**Sugars and organic acids in Plasmodiophora brassicae-inoculated roots of a clubroot-susceptible Brassica napus line, day 1**

Seedlings of a clubroot-susceptible doubled-haploid oilseed rape line were inoculated with a single-spore isolate of Plasmodiophora brassicae pathotype 3H. Roots were sampled one day later, with several seedlings pooled per sample, and analysed for primary carbon metabolites by hydrophilic-interaction LC-MS in negative mode. P. brassicae is an obligate biotroph that relies on host sugars and organic acids as it establishes infection.

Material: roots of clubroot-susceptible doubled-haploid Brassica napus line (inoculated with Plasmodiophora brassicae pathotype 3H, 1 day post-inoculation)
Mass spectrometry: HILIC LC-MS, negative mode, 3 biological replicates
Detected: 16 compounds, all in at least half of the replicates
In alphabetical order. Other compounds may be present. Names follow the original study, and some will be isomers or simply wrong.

2-Hydroxyglutaric acid
2-Oxoglutaric acid
cis-Aconitic acid
Citric acid
Fructose
Fumaric acid
Gluconic acid
Glucose
Lactic acid
Malic acid
Pyruvic acid
Ribose
Ribose 5-phosphate
Sedoheptulose 7-phosphate
Succinic acid
Sucrose

Mannitol, which is part of the targeted panel, is not among the compounds listed here. Sucrose, glucose and fructose are listed alongside the tricarboxylic acid cycle acids and the pentose phosphate intermediates ribose 5-phosphate and sedoheptulose 7-phosphate.